## XP_017264137.1, 60S acidic ribosomal protein P2-like, Kryptolebias marmoratus

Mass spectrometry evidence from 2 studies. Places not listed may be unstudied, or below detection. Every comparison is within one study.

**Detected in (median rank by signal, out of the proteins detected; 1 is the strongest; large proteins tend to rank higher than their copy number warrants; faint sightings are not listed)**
liver [rank 82 of 800 (1 study)]
forebrain [rank 130 of 1200 (1 study)]
gonad [rank 90 of 370 (1 study)]
brain [rank 180 of 810 (1 study)]